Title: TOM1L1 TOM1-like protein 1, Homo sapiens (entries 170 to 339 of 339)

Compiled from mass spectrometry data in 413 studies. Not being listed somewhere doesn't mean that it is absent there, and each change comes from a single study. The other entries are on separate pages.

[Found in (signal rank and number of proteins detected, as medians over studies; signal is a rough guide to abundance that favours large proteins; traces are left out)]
* kidney tubules: rank 3300 of 5000 (1 study)
* cervical squamous cell carcinoma cells: rank 3700 of 6300 (1 study)
* LM2 cells: rank 4000 of 7400 (1 study)
* Jurkat cells: rank 4100 of 7500 (3 studies, 4000 to 4500)
* Hep3B2.1-7 cells: rank 3800 of 6600 (1 study)
* MIA PaCa-2 cells: rank 3900 of 6800 (3 studies, 3100 to 4500)
* KM12 cells: rank 3500 of 5500 (2 studies, 2800 to 4300)
* WM239A cells: rank 4000 of 7200 (1 study)
* MDA-MB-468 cells: rank 5000 of 11000 (1 study)
* JHOC-5 cells: rank 4000 of 6900 (2 studies, 3300 to 4600)
* cholangiocytes: rank 4200 of 7500 (1 study)
* primary hepatocytes: rank 3500 of 5400 (2 studies, 3300 to 3800)
* T-REx-293 cells: rank 4100 of 7100 (2 studies, 3400 to 4700)
* Caco-2 cells (Homo sapiens with Severe acute respiratory syndrome coronavirus 2): rank 4200 of 7400 (1 study)
* heart left ventricle: rank 3600 of 5500 (1 study)
* embryoid bodies: rank 4800 of 9500 (1 study)
* IGROV1 cells: rank 3500 of 5200 (1 study)
* fibroblasts (Homo sapiens with human cytomegalovirus): rank 4000 of 6600 (1 study)
* OVCAR-8 cells: rank 3800 of 6000 (1 study)
* MEG-01 cells: rank 4200 of 7300 (2 studies)
* iPSC-derived cardiomyocytes: rank 4600 of 8600 (2 studies, 2700 to 6400)
* renal proximal tubular epithelial cells: rank 4300 of 7500 (1 study)
* SK-MEL-2 cells: rank 4000 of 6600 (1 study)
* PNT1A cells: rank 3600 of 5300 (1 study)
* liver metastasis: rank 4200 of 7000 (1 study)
* Calu-3 cells (Homo sapiens with Severe acute respiratory syndrome coronavirus 2): rank 4300 of 7400 (3 studies, 4100 to 4700)
* SU.86.86 cells: rank 4500 of 7900 (1 study)
* renal proximal tubular epithelial cells (Homo sapiens with BK polyomavirus): rank 4400 of 7500 (1 study)
* embryonic stem cells: rank 4800 of 8900 (3 studies, 4500 to 5700)
* stem cell-derived cerebral organoids: rank 3800 of 5600 (1 study)
* NCI-H660 cells: rank 5000 of 9500 (1 study)
* glioma stem cells: rank 4700 of 8500 (2 studies, 4000 to 5400)
* mammary xenograft tumor (Homo sapiens with Mus musculus): rank 4700 of 8100 (1 study)
* A375 cells: rank 4600 of 8000 (3 studies, 3500 to 5000)
* colorectal cancer organoids: rank 4100 of 6300 (2 studies, 3900 to 4300)
* K562 cells: rank 4400 of 7100 (9 studies, middle half 4200 to 4800)
* differentiated neural progenitor cells: rank 4000 of 5900 (1 study)
* LNCaP AI cells: rank 4300 of 6700 (1 study)
* SW1990 cells: rank 4400 of 7000 (1 study)
* tumor: rank 4200 of 6200 (1 study)
* HPAC cells: rank 4100 of 6100 (1 study)
* neural progenitor cells: rank 4600 of 7500 (2 studies, 4500 to 4700)
* organotypic epidermis: rank 4300 of 6700 (1 study)
* osteosarcoma cells: rank 4500 of 7100 (1 study)
* retinal pigment epithelium: rank 4500 of 7100 (1 study)
* Calu-3 cells: rank 4600 of 7400 (2 studies, 4600 to 4700)
* GP2d cells: rank 4200 of 6200 (1 study)
* urothelial cells: rank 4700 of 7500 (1 study)
* Huh7 cells: rank 4800 of 7800 (6 studies, 3200 to 6100)
* HT-1080 cells: rank 4900 of 8200 (1 study)
* bone marrow mesenchymal stem cells: rank 4600 of 7100 (1 study)
* proximal tubular epithelial cells: rank 4400 of 6400 (1 study)
* iPSC-derived astrocytes (Homo sapiens with JC polyomavirus): rank 4800 of 7600 (1 study)
* hTERT RPE-1 cells: rank 4800 of 7800 (2 studies, 4200 to 5500)
* Ewing sarcoma cells: rank 4700 of 7300 (1 study)
* THP-1 cells: rank 4600 of 7100 (1 study)
* HFFF-TERT fibroblasts (Homo sapiens with Human betaherpesvirus 5): rank 4900 of 7800 (1 study)
* induced pluripotent stem cells: rank 5000 of 8000 (7 studies, 3200 to 5200)
* 1BR3-hTERT cells: rank 4800 of 7400 (1 study)
* urothelial cells (Homo sapiens with BK polyomavirus): rank 4900 of 7500 (1 study)
* MD55A3 cells: rank 5000 of 7700 (1 study)
* breast: rank 4900 of 7300 (1 study)
* KYSE-270 cells: rank 5300 of 8300 (1 study)
* HMC3 cells: rank 5300 of 8200 (1 study)
* HEK293 Flp-In cells: rank 5400 of 8400 (1 study)
* glioblastoma: rank 5400 of 8300 (2 studies, 3600 to 7100)
* SK-MEL-147 cells: rank 5300 of 8000 (1 study)
* NCI-H1975 cells: rank 5400 of 7900 (1 study)
* cultured cancer cells: rank 5600 of 8300 (1 study)
* pancreatic tumor: rank 5500 of 8200 (2 studies, 5300 to 5800)
* lung: rank 6100 of 9800 (2 studies)
* head and neck squamous cell carcinoma tumor: rank 6000 of 9200 (1 study)
* foreskin fibroblasts: rank 6000 of 8800 (1 study)

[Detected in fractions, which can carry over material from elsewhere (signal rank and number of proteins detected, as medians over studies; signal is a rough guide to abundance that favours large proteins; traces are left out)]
* virions (Zaire ebolavirus with Homo sapiens): rank 350 of 3300 (1 study)
* seminal plasma, extracellular vesicles: rank 410 of 2200 (1 study)
* LNCaP cells, extracellular vesicles: rank 610 of 3800 (1 study)
* amniotic fluid, extracellular vesicles: rank 650 of 4100 (2 studies, 380 to 920)
* MCF10A cells, extracellular vesicles: rank 500 of 2100 (1 study)
* HEK293T cells, lysosomes: rank 620 of 2600 (1 study)
* COLO 205 cells, extracellular vesicles: rank 600 of 2100 (1 study)
* A549 cells, late endosomes (Homo sapiens with Influenza A virus): rank 1200 of 7200 (1 study)
* K562 cells, lysosomal insoluble fraction: rank 890 of 3600 (1 study)
* iPSC-derived astrocytes, extracellular vesicles: rank 1000 of 3600 (1 study)
* A549 cells, early endosomes (Homo sapiens with Influenza A virus): rank 1600 of 7400 (1 study)
* HEK293T cells, extracellular vesicles: rank 1200 of 4200 (1 study)
* SW480 cells, culture medium: rank 1400 of 5100 (1 study)
* LS1034 cells, culture medium: rank 1500 of 5700 (1 study)
* LAPC-4 cells, extracellular vesicles: rank 1500 of 5600 (1 study)

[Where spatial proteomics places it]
* cytosol: HEK293 cells
* plasma membrane (UniProt gives Golgi and endosome membrane): A549 cells

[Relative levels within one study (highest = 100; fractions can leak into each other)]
* biliary tract cancer cell lines 100, pleura cancer cell lines 93, endometrium cancer cell lines 69, kidney cancer cell lines 66, down to haematopoietic and lymphoid cancer cell lines 11
* T47D cells 100, HCC1419 cells 86, MCF7 cells 78, HCC1143 cells 72, down to SUM149PT cells 43
* MDA-MB-453 cells 100, HCC1937 cells 76, MDA-MB-231 cells 74, HCC1599 cells 74, down to HCC2157 cells 47
* SK-MEL-1 cells 100, SK-MEL-3 cells 81, SH-4 cells 76, G-361 cells 58, down to A375 cells 26
* A3 cells 100, TALL-104 cells 32, PEER cells 15, LC4-1 cells 14, down to ALL-PO cells 6
* COR-L24 cells 100, TT cells 65, SU.86.86 cells 42, KYSE-270 cells 25
* SNU-387 cells 100, Hep3B cells 69, HuH-1 cells 66, HLF cells 65, down to SNU-182 cells 4
* MCF7 cells 100, LPS141 cells 49, A431 cells 46, SK-MEL-2 cells 44, down to SK-MEL-147 cells 18
* PANC-1 cells 100, AsPC-1 cells 95, Panc 10.05 cells 76, MIA PaCa-2 cells 41, down to SW1990 cells 33
* SNU-387 cells 100, Hep3B cells 70, HuH-1 cells 67, HLF cells 66, down to SNU-182 cells 4
* fractions of MDA-MB-231 cells: small extracellular vesicles 100, large extracellular vesicles 35, blebbisomes 33, motile vesicles 28

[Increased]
* term vs second trimester gestation [extracellular vesicles isolated from human amniotic fluid]: 1.7x (n=6)
* triple-negative breast tumor vs matched adjacent non-tumor tissue [surgically resected breast tissue from patients with triple-negative breast cancer]: 1.7x (n=9)
* trastuzumab-resistant vs parental [human BT-474 breast cancer cells]: 2x
* SARS-CoV-2 infection (24 h) vs mock [human Calu-3 cells]: 1.3x (n=3)
* 90 days of differentiation vs undifferentiated stem cells [human neocortex-derived neuroepithelial stem cell cultures]: 2.4x (n=3)
* chronic heat stress 39 °C for 4 days vs 37 °C, Hsp90α knockout [human HEK293T cells]: 1.5x (n=3)
* iPSC 201B7 vs parental dermal fibroblasts [human induced pluripotent stem cells 201B7 vs human dermal fibroblasts HDF1388 in culture]: 2.7x (n=3)
* passage 0 vs day 17 of differentiation [human induced pluripotent stem cells differentiated into keratinocytes in culture]: 1.8x (n=5)
* ATP6V1E1 knockdown vs non-targeting control [lysosomes isolated by Lyso-IP from human K562 CRISPRi cells (total lysosomal extract)]: 3x (n=3)
* palbociclib (7 days) vs DMSO, in serum-containing medium [human MDA-MB-231 breast cancer cells]: 1.3x (n=2)
* day 18 vs day 0 of neuronal induction, 3D culture [human ReNcell neural stem cells differentiated into neurons]: 1.4x (n=2)
* 2% DMSO vs N2B27 medium without DMSO [human naive pluripotent stem cells differentiated in 2D culture toward trophectoderm]: 1.5x
* temozolomide for 6 days vs untreated [human U251 glioblastoma cells under continuous temozolomide treatment]: 1.5x (n=5)

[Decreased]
* 22Rv1 prostate cancer cells vs benign RWPE-1 cells, both in MEM [human 22Rv1 prostate cancer cells vs human RWPE-1 benign prostate epithelial cells]: 2.3x (n=3)
* TGS1 knockdown vs control shRNA [human acute myeloid leukaemia cells]: 1.5x (n=3)
* STIL vs FOXJ1-negative epithelium [laser-microdissected epithelial cells from human fallopian tube lesions and high-grade serous carcinoma]: 2.1x (n=8)
* p53 signature vs FOXJ1-negative epithelium [laser-microdissected epithelial cells from human fallopian tube lesions and high-grade serous carcinoma]: 1.6x (n=5)
* invasive carcinoma vs FOXJ1-negative epithelium [laser-microdissected epithelial cells from human fallopian tube lesions and high-grade serous carcinoma]: 3.2x (n=6)
* CB039 (24 h) vs DMSO [human HCT-116 colon cancer cells]: 1.6x (n=4)
* indisulam (24 h) vs DMSO [human HCT116 cells]: 2.4x (n=6)
* hypoxia (1% O2, 1 week) vs normoxia (21% O2) [human HEK293 wild-type cells]: 1.7x (n=3)
* Ngn2-induced neurons (18 days) vs hiPSCs [human hiPSC-derived Ngn2-induced neurons vs human hiPSCs]: 6.2x (n=2)
* day 1 vs day 0 of neuronal differentiation [H9 human embryonic stem cells differentiating into induced neurons by NGN2 induction]: 1.4x (n=2)
* day 2 vs day 0 of neuronal differentiation [H9 human embryonic stem cells differentiating into induced neurons by NGN2 induction]: 1.5x (n=2)
* day 4 vs day 0 of neuronal differentiation [H9 human embryonic stem cells differentiating into induced neurons by NGN2 induction]: 1.3x (n=2)
* day 8 vs day 0 of neuronal differentiation [H9 human embryonic stem cells differentiating into induced neurons by NGN2 induction]: 1.4x (n=2); this study has 2 more such comparisons
* day 14 of neuronal induction vs undifferentiated iPSCs [human iPSC-derived cells carrying doxycycline-inducible NGN2, cultured feeder-free]: 4.3x (n=3)
* TNFα and IL-1β stimulation (14 days) vs unstimulated [small extracellular vesicles from the supernatant of human iPSC-derived astrocytes]: 2.1x (n=5)
* day 60 vs day 5 of maturation, wild type [human iPSC-derived cardiomyocytes]: 3x (n=3)
* iPSC-derived endothelial cells (day 21) vs undifferentiated iPSCs [human iPSC-derived endothelial cells vs human induced pluripotent stem cells]: quantified only in iPSC (n=3)
* day 3 vs day 0 of doxycycline-induced NGN3 differentiation [human NGN3-inducible iPSC-derived neurons (NGN3m line) differentiated in culture]: 2.7x (n=3)
* day 5 vs day 0 of doxycycline-induced NGN3 differentiation [human NGN3-inducible iPSC-derived neurons (NGN3m line) differentiated in culture]: quantified only in Day 0 (n=3)
* day 5 vs day 3 of doxycycline-induced NGN3 differentiation [human NGN3-inducible iPSC-derived neurons (NGN3m line) differentiated in culture]: quantified only in Day 3 (n=3)
* day 4 of differentiation vs day 0 iPSCs [human Ff-I01 iPSCs differentiated into hepatocyte-like cells in 2D culture]: 3.2x (n=2)
* day 7 of differentiation vs day 0 iPSCs [human Ff-I01 iPSCs differentiated into hepatocyte-like cells in 2D culture]: 3x (n=3)
* day 9 of differentiation vs day 0 iPSCs [human Ff-I01 iPSCs differentiated into hepatocyte-like cells in 2D culture]: 2.5x (n=3)
* day 11 of differentiation vs day 0 iPSCs [human Ff-I01 iPSCs differentiated into hepatocyte-like cells in 2D culture]: 2.6x (n=3); this study has 3 more such comparisons
* chronic BRAF-inhibitor resistant vs parental, both DMSO-treated [human K029A melanoma cells]: 2.2x (n=3)
* squamous cell carcinoma vs adenocarcinoma [early-stage non-small cell lung cancer tumours]: 1.4x (n=32)
* TGF-β1 vs untreated [human LX-2 hepatic stellate cell line lysates]: 1.6x (n=6)
* 500 nM brequinar (7 days) vs DMSO [human PaTu-8902 pancreatic cancer cells]: 1.4x (n=3)
* 5 uM brequinar (7 days) vs DMSO [human PaTu-8902 pancreatic cancer cells]: 1.4x (n=3)
* JNJ-64619178 plus indisulam (96 h) vs DMSO [human PSN1 pancreatic cancer cells]: 1.8x (n=8)
* retinoic acid in 10% FBS for 6 days vs undifferentiated [human SH-SY5Y neuroblastoma cells]: 1.7x (n=3)
* retinoic acid in 3% FBS for 6 days vs undifferentiated [human SH-SY5Y neuroblastoma cells]: 1.6x (n=3)

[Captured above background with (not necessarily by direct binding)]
* Kir2.1 Δ314-315 mutant BioID vs transmembrane control BioID [BirA*-FLAG bait BioID streptavidin pull-downs from human Flp-In T-REx 293 cells]: quantified only in Kir2.1 mutant (n=3)

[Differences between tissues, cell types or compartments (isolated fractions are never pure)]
* primary adipocytes vs stromal vascular fraction [Homo sapiens]: quantified only in Primary adipocytes (n=7)
* P2 subpopulation vs unfractionated bulk sEVs [Homo sapiens cardiac progenitor cells extracellular vesicles]: 3.7x higher (n=4)
* P1 vs P2 subpopulation [small extracellular vesicles from human cardiac progenitor cell cultures, SEC-separated]: 3.2x lower (n=4)
* cultured fibroblasts vs cultured keratinocytes [Homo sapiens]: 4x lower (n=5)
* non-vesicular fraction vs small EVs [conditioned medium of human DiFi colorectal cancer cells grown in a 3D hollow-fiber bioreactor]: quantified only in Small EVs (n=4)
* nuclear fraction vs cytoplasmic fraction [Homo sapiens HEK293F cells]: 2.1x lower (n=4)
* hepatic stellate cells vs hepatocytes [Homo sapiens]: quantified only in Hepatocytes (n=3)
* HLE cells vs PH5CH hepatocytes [Homo sapiens]: 1.9x higher (n=3)
* MoVes vs small EVs [extracellular vesicles from human MDA-MB-231 breast cancer cells]: 3.4x lower (n=3)
* islets vs exocrine tissue, non-pregnant [Homo sapiens]: 1.5x higher (n=6)
* extracellular vesicles vs whole cell lysate [Homo sapiens trophectoderm stem cells]: quantified only in EVs (n=6)

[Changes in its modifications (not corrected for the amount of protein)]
* S321 phosphorylation (O75674): 10% serum (10 min) vs untreated [human BT-474 cells]: 1.5x higher (n=4)
* S321 phosphorylation (O75674): 10% serum (10 min) vs untreated [human HaCaT cells]: 1.6x higher (n=4)
* S321 phosphorylation (O75674): Salmonella infection (30 min) vs uninfected [human HCT116 cells]: 1.7x higher (n=3)
* S321 phosphorylation (O75674): 10% serum (10 min) vs untreated [human ML-1 cells]: 1.9x higher (n=4)
* S321 phosphorylation (O75674): vvDD-IL2 vaccinia virus infection vs mock [human PANC-1 pancreatic carcinoma cells]: 1.4x higher (n=4)
* S321 phosphorylation (O75674): DYRK1A(WT)-SFB overexpression vs parental [human RPE-1 retinal pigment epithelial cells]: 1.6x lower (n=4)
* S321 phosphorylation (O75674): kinase-dead DYRK1A(K188R)-SFB vs wild-type DYRK1A-SFB overexpression [human RPE-1 retinal pigment epithelial cells]: 1.5x higher (n=4)
* S321 phosphorylation (O75674): LB-100 (4 µM, 12 h) vs untreated [human SW-480 colorectal adenocarcinoma cells]: 2.1x higher (n=4)
* S323 phosphorylation (O75674): CRP-XL (10 µg/ml, 5 min) vs resting [washed blood platelets from healthy adult volunteers]: 1.5x lower (n=5)
* S323 phosphorylation (O75674): 10% serum (10 min) vs untreated [human HaCaT cells]: 1.9x lower (n=4)
* S323 phosphorylation (O75674): glucagon vs vehicle [human hepatocellular carcinoma cells, phosphopeptide-enriched]: 1.7x lower (n=4)
* S323 phosphorylation (O75674): calcium ionophore-derived EVs (30 min) vs PBS [human HMEC-1 microvascular endothelial cells]: 1.7x lower (n=3)